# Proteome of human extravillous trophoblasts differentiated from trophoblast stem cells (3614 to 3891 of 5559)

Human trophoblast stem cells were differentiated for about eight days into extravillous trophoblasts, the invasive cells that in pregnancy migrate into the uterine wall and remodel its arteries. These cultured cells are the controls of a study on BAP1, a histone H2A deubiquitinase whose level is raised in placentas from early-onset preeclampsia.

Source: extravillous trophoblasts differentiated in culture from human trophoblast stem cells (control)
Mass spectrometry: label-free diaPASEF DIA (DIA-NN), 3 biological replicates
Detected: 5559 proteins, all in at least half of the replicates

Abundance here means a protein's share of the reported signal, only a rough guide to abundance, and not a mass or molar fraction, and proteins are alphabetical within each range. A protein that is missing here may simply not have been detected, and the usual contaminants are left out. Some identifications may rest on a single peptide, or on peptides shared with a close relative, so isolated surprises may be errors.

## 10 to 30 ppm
ABAT (4-aminobutyrate aminotransferase, mitochondrial)
ABCB10 (ATP-binding cassette sub-family B member 10, mitochondrial)
ABCC1 (Multidrug resistance-associated protein 1)
ABCC3/ABCC1 (ATP-binding cassette sub-family C member 3)
ABTB2 (Ankyrin repeat and BTB/POZ domain-containing protein 2)
ACTL6B/ACTL6A (Actin-like protein 6B)
ADD3 (Gamma-adducin)
ADGRG6 (Adhesion G-protein coupled receptor G6)
ADGRL3 (Adhesion G protein-coupled receptor L3)
AFG2A (ATPase family gene 2 protein homolog A)
AGO2 (Protein argonaute-2)
AGO3/AGO2/AGO1 (Protein argonaute-3)
ALAS1 (5-aminolevulinate synthase, non-specific, mitochondrial)
ALG3 (Dol-P-Man:Man(5)GlcNAc(2)-PP-Dol alpha-1,3-mannosyltransferase)
ANK3 (Ankyrin-3)
ANKZF1 (tRNA endonuclease ANKZF1)
ARMC8 (Armadillo repeat-containing protein 8)
ATG5 (Autophagy protein 5)
ATP2C1 (Calcium-transporting ATPase type 2C member 1)
B4GALT4 (Beta-1,4-galactosyltransferase 4)
BAK1 (Bcl-2 homologous antagonist/killer)
BICD2 (Protein bicaudal D homolog 2)
BLVRA (Biliverdin reductase A)
BRK1 (Protein BRICK1)
BSCL2 (Seipin)
BYSL (Bystin)
CASP4 (Caspase-4)
CAV3/CAV1 (Caveolin-3)
CCDC22 (Coiled-coil domain-containing protein 22)
CDC23 (Cell division cycle protein 23 homolog)
CELF2/CELF1 (CUGBP Elav-like family member 2)
CERS2 (Ceramide synthase 2)
CETN2/CETN1 (Centrin-2)
CHEK2 (Serine/threonine-protein kinase Chk2)
CHST14 (Carbohydrate sulfotransferase 14)
CLASP1 (CLIP-associating protein 1)
CNOT2 (CCR4-NOT transcription complex subunit 2)
CORO2A (Coronin-2A)
CRYZL1 (Quinone oxidoreductase-like protein 1)
CSNK1D/CSNK1E (Casein kinase I isoform delta)
CSTF2T (Cleavage stimulation factor subunit 2 tau variant)
CUSTOS (Protein CUSTOS)
CUX1 (Homeobox protein cut-like 1)
CYB5R2 (NADH-cytochrome b5 reductase 2)
DAGLB (Diacylglycerol lipase-beta)
DBR1 (Lariat debranching enzyme)
DCAF7 (DDB1- and CUL4-associated factor 7)
DCP1A (mRNA-decapping enzyme 1A)
DCUN1D4/DCUN1D5 (DCN1-like protein 4)
DDX3Y (ATP-dependent RNA helicase DDX3Y)
DECR2 (Peroxisomal 2,4-dienoyl-CoA reductase [(3E)-enoyl-CoA-producing])
DENND4C (DENN domain-containing protein 4C)
DERA (Deoxyribose-phosphate aldolase)
DHRS9 (Dehydrogenase/reductase SDR family member 9)
DHX38 (Pre-mRNA-splicing factor ATP-dependent RNA helicase PRP16)
DHX57 (Putative ATP-dependent RNA helicase DHX57)
DNPH1 (5-hydroxymethyl-dUMP N-hydrolase)
DOCK5 (Dedicator of cytokinesis protein 5)
E2F4 (Transcription factor E2F4)
EARS2 (Nondiscriminating glutamyl-tRNA synthetase EARS2, mitochondrial)
EDC3 (Enhancer of mRNA-decapping protein 3)
EED (Polycomb protein EED)
EFL1 (Elongation factor-like GTPase 1)
EMC4 (ER membrane protein complex subunit 4)
EPHB3 (Ephrin type-B receptor 3)
EPN2 (Epsin-2)
ERVMER34-1 (Endogenous retroviral envelope protein HEMO)
EXOSC1 (Exosome complex component CSL4)
F3 (Tissue factor)
FADS3 (Fatty acid desaturase 3)
FAM210A (Protein FAM210A)
FAM91A1 (Protein FAM91A1)
FERMT1 (Fermitin family homolog 1)
FLAD1 (FAD synthase)
FMNL3/FMNL2 (Formin-like protein 3)
FRYL (Protein furry homolog-like)
FSD1 (Fibronectin type III and SPRY domain-containing protein 1)
FTO (Alpha-ketoglutarate-dependent dioxygenase FTO)
FTSJ3 (pre-rRNA 2'-O-ribose RNA methyltransferase FTSJ3)
FXN (Frataxin, mitochondrial)
FXR2 (RNA-binding protein FXR2)
GAB1 (GRB2-associated-binding protein 1)
GAB2 (GRB2-associated-binding protein 2)
GALNT11 (Polypeptide N-acetylgalactosaminyltransferase 11)
GDPD3 (Lysophospholipase D GDPD3)
GLA (Alpha-galactosidase A)
GLRX5 (Glutaredoxin-related protein 5, mitochondrial)
GLT8D1 (Glycosyltransferase 8 domain-containing protein 1)
GNA12 (Guanine nucleotide-binding protein subunit alpha-12)
GNB1L (Guanine nucleotide-binding protein subunit beta-like protein 1)
GPD1L (Glycerol-3-phosphate dehydrogenase 1-like protein)
GSPT2 (Eukaryotic peptide chain release factor GTP-binding subunit ERF3B)
GTF2F2 (General transcription factor IIF subunit 2)
HGH1 (Protein HGH1 homolog)
HGSNAT (Heparan-alpha-glucosaminide N-acetyltransferase)
HOOK2 (Protein Hook homolog 2)
HSD17B7 (3-keto-steroid reductase/17-beta-hydroxysteroid dehydrogenase 7)
HSD17B8 ((3R)-3-hydroxyacyl-CoA dehydrogenase)
HSF1 (Heat shock factor protein 1)
HSPA13 (Heat shock 70 kDa protein 13)
HTT (Huntingtin)
IKBKG (NF-kappa-B essential modulator)
INSR/IGF1R/INSRR (Insulin receptor)
INTS3 (Integrator complex subunit 3)
ISCU (Iron-sulfur cluster assembly enzyme ISCU)
ITPR2 (Inositol 1,4,5-trisphosphate-gated calcium channel ITPR2)
JPT1 (Jupiter microtubule associated homolog 1)
KALRN/TRIO (Kalirin)
KCNN4 (Intermediate conductance calcium-activated potassium channel protein 4)
KIF21A (Kinesin-like protein KIF21A)
KPNA7 (Importin subunit alpha-8)
L1RE1 (LINE-1 retrotransposable element ORF1 protein)
LACTB2 (Endoribonuclease LACTB2)
LAMTOR3 (Ragulator complex protein LAMTOR3)
LDAH (Lipid droplet-associated hydrolase)
LGALSL (Galectin-related protein)
LLGL2 (LLGL scribble cell polarity complex component 2)
LYRM2 (LYR motif-containing protein 2)
LYRM7 (Complex III assembly factor LYRM7)
MAP2K4 (Dual specificity mitogen-activated protein kinase kinase 4)
MAPRE3 (Microtubule-associated protein RP/EB family member 3)
MAX (Protein max)
MBD3 (Methyl-CpG-binding domain protein 3)
METTL14 (N(6)-adenosine-methyltransferase non-catalytic subunit METTL14)
MFAP5 (Microfibrillar-associated protein 5)
MMP2 (72 kDa type IV collagenase)
MOB3A (MOB kinase activator 3A)
MOCS1 (Molybdenum cofactor biosynthesis protein 1)
MROH1 (Maestro heat-like repeat-containing protein family member 1)
MRPL10 (Large ribosomal subunit protein uL10m)
MRPL35 (Large ribosomal subunit protein bL35m)
MT-ND5 (NADH-ubiquinone oxidoreductase chain 5)
MTFP1 (Mitochondrial fission process protein 1)
MTHFS (5-formyltetrahydrofolate cyclo-ligase)
MTM1 (Myotubularin)
MTMR1 (Phosphatidylinositol-3-phosphate phosphatase MTMR1)
MTOR (Serine/threonine-protein kinase mTOR)
MTR (Methionine synthase)
MYL4 (Myosin light chain 4)
NACC1 (Nucleus accumbens-associated protein 1)
NDC1 (Nucleoporin NDC1)
NEFL/NEFM/VIM/… (Neurofilament light polypeptide)
NELFE (Negative elongation factor E)
NFKBIB (NF-kappa-B inhibitor beta)
NOC4L (Nucleolar complex protein 4 homolog)
NOL11 (Nucleolar protein 11)
NOSIP (Nitric oxide synthase-interacting protein)
NT5C (5'(3')-deoxyribonucleotidase, cytosolic type)
NUBPL (Iron-sulfur cluster transfer protein NUBPL)
NUDT2 (Bis(5'-nucleosyl)-tetraphosphatase [asymmetrical])
NUP188 (Nucleoporin NUP188)
NUS1 (Dehydrodolichyl diphosphate synthase complex subunit NUS1)
OCRL (Inositol polyphosphate 5-phosphatase OCRL)
OSGEP (tRNA N6-adenosine threonylcarbamoyltransferase)
OTUB2 (Ubiquitin thioesterase OTUB2)
PACSIN1/PACSIN2 (Protein kinase C and casein kinase substrate in neurons protein 1)
PAFAH2 (Platelet-activating factor acetylhydrolase 2, cytoplasmic)
PALS1 (Protein PALS1)
PATL1 (Protein PAT1 homolog 1)
PDCD2L (Programmed cell death protein 2-like)
PDLIM3 (PDZ and LIM domain protein 3)
PDPK1/PDPK2P (3-phosphoinositide-dependent protein kinase 1)
PET100 (Protein PET100 homolog, mitochondrial)
PEX11B (Peroxisomal membrane protein 11B)
PHKA2 (Phosphorylase b kinase regulatory subunit alpha, liver isoform)
PHLDA3 (Pleckstrin homology-like domain family A member 3)
PLBD1 (Phospholipase B-like 1)
PLEKHF2 (Pleckstrin homology domain-containing family F member 2)
PLXNA2/PLXNA3/PLXNA4/… (Plexin-A2)
PNO1 (RNA-binding protein PNO1)
PNPLA7/PNPLA6 (Patatin-like phospholipase domain-containing protein 7)
POGLUT3 (Protein O-glucosyltransferase 3)
POLR2C (DNA-directed RNA polymerase II subunit RPB3)
POP1 (Ribonucleases P/MRP protein subunit POP1)
PPFIBP2 (Liprin-beta-2)
PPIC (Peptidyl-prolyl cis-trans isomerase C)
PPP2R1B (Serine/threonine-protein phosphatase 2A 65 kDa regulatory subunit A beta isoform)
PPP4R2 (Serine/threonine-protein phosphatase 4 regulatory subunit 2)
PRKAA2/PRKAA1 (5'-AMP-activated protein kinase catalytic subunit alpha-2)
PRMT3 (Protein arginine N-methyltransferase 3)
PRPS1L1/PRPS1 (Ribose-phosphate pyrophosphokinase 3)
PRPSAP1 (Phosphoribosyl pyrophosphate synthase-associated protein 1)
PTRH2 (Peptidyl-tRNA hydrolase 2, mitochondrial)
PUM2 (Pumilio homolog 2)
RAB23 (Ras-related protein Rab-23)
RAD21 (Double-strand-break repair protein rad21 homolog)
RANBP9 (Ran-binding protein 9)
RARS2 (Probable arginine--tRNA ligase, mitochondrial)
RBM28 (RNA-binding protein 28)
RETSAT (All-trans-retinol 13,14-reductase)
RIDA (2-iminobutanoate/2-iminopropanoate deaminase)
RIPK1 (Receptor-interacting serine/threonine-protein kinase 1)
RNF114 (E3 ubiquitin-protein ligase RNF114)
RNF20 (E3 ubiquitin-protein ligase BRE1A)
RPP30 (Ribonuclease P protein subunit p30)
RXRA (Retinoic acid receptor RXR-alpha)
RYBP (RING1 and YY1-binding protein)
SAMHD1 (Deoxynucleoside triphosphate triphosphohydrolase SAMHD1)
SBNO1 (Protein strawberry notch homolog 1)
SCAF4/SCAF8 (SR-related and CTD-associated factor 4)
SDK1 (Protein sidekick-1)
SENP3 (Sentrin-specific protease 3)
SEPHS2 (Selenide, water dikinase 2)
SFRP1 (Secreted frizzled-related protein 1)
SFT2D2 (Vesicle transport protein SFT2B)
SFXN3 (Sideroflexin-3)
SH3BGRL2 (SH3 domain-binding glutamic acid-rich-like protein 2)
SH3BP1 (SH3 domain-binding protein 1)
SLC19A3 (Thiamine transporter 2)
SLC44A1 (Choline transporter-like protein 1)
SLC52A1 (Solute carrier family 52, riboflavin transporter, member 1)
SLC7A6 (Y+L amino acid transporter 2)
SLCO4A1 (Solute carrier organic anion transporter family member 4A1)
SMAP1 (Stromal membrane-associated protein 1)
SMARCB1 (SWI/SNF-related matrix-associated actin-dependent regulator of chromatin subfamily B member 1)
SMPDL3B (Acid sphingomyelinase-like phosphodiesterase 3b)
SMURF1 (E3 ubiquitin-protein ligase SMURF1)
SNRPC (U1 small nuclear ribonucleoprotein C)
SOAT1 (Sterol O-acyltransferase 1)
SPART (Spartin)
SPG21 (Maspardin)
SPTLC2 (Serine palmitoyltransferase 2)
SRGAP2 (SLIT-ROBO Rho GTPase-activating protein 2)
SRSF9 (Serine/arginine-rich splicing factor 9)
STAMBP (STAM-binding protein)
STBD1 (Starch-binding domain-containing protein 1)
STIM1 (Stromal interaction molecule 1)
STX8 (Syntaxin-8)
SUMO2 (Small ubiquitin-related modifier 2)
SUPV3L1 (ATP-dependent RNA helicase SUPV3L1, mitochondrial)
TAOK3 (Serine/threonine-protein kinase TAO3)
TARS2 (Threonine--tRNA ligase, mitochondrial)
TBC1D23 (TBC1 domain family member 23)
TBC1D9B (TBC1 domain family member 9B)
TBCC (Tubulin-specific chaperone C)
TFIP11 (Tuftelin-interacting protein 11)
THG1L (Probable tRNA(His) guanylyltransferase)
THOC5 (THO complex subunit 5)
THOC6 (THO complex subunit 6)
THOC7 (THO complex subunit 7)
THUMPD3 (tRNA (guanine(6)-N(2))-methyltransferase THUMP3)
TIMM10B (Mitochondrial import inner membrane translocase subunit Tim10 B)
TIMM17B (Mitochondrial import inner membrane translocase subunit Tim17-B)
TMEM115 (Transmembrane protein 115)
TMEM209 (Transmembrane protein 209)
TMEM230 (Transmembrane protein 230)
TMEM245 (Transmembrane protein 245)
TMEM263 (Transmembrane protein 263)
TMEM62 (Transmembrane protein 62)
TMF1 (TATA element modulatory factor)
TNFAIP8 (Tumor necrosis factor alpha-induced protein 8)
TOP2A/TOP2B (DNA topoisomerase 2-alpha)
TRAPPC13 (Trafficking protein particle complex subunit 13)
TRIOBP (TRIO and F-actin-binding protein)
TSC22D2 (TSC22 domain family protein 2)
TUBB4B/TUBB2A/TUBB2B (Tubulin beta-4B chain)
TUBGCP2 (Gamma-tubulin complex component 2)
TXLNG (Gamma-taxilin)
UBE3C (Ubiquitin-protein ligase E3C)
UBR1 (E3 ubiquitin-protein ligase UBR1)
UBTF (Nucleolar transcription factor 1)
UCKL1 (Uridine-cytidine kinase-like 1)
USP25 (Ubiquitin carboxyl-terminal hydrolase 25)
VAC14 (Protein VAC14 homolog)
VPS11 (Vacuolar protein sorting-associated protein 11 homolog)
VPS33A (Vacuolar protein sorting-associated protein 33A)
VPS35L (VPS35 endosomal protein-sorting factor-like)
WAPL (Wings apart-like protein homolog)
WARS2 (Tryptophan--tRNA ligase, mitochondrial)
WASHC4 (WASH complex subunit 4)
WDR11 (WD repeat-containing protein 11)
WDR45 (WD repeat domain phosphoinositide-interacting protein 4)
WNK3/WNK1/WNK2 (Serine/threonine-protein kinase WNK3)
WNK4/WNK1/WNK2 (Serine/threonine-protein kinase WNK4)
WWP2/ITCH/WWP1 (NEDD4-like E3 ubiquitin-protein ligase WWP2)
XRCC4 (DNA repair protein XRCC4)
YTHDF2 (YTH domain-containing family protein 2)
ZDHHC17 (Palmitoyltransferase ZDHHC17)